Title: Uncharacterized protein (RAB11B), Gallus gallus

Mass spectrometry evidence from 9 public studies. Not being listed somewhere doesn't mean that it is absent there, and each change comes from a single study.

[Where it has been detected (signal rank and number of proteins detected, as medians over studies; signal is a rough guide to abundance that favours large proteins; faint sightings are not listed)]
chondrogenic micromass culture	rank 220 of 5900 (1 study)
brain	rank 240 of 6300 (1 study)
embryonic fibroblasts	rank 200 of 2300 (1 study)
DT40 cells	rank 680 of 5100 (2 studies, 540 to 830)
skeletal muscle	rank 420 of 1000 (1 study)
liver	rank 760 of 3300 (2 studies, 470 to 1100)
midbrain	rank 1800 of 5800 (1 study)

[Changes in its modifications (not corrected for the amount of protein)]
S190 phosphorylation (Q5F3R8): 4 h incubation at 37.8 °C vs diapause — chicken embryos (blastoderm) — 1.4× lower (n=3)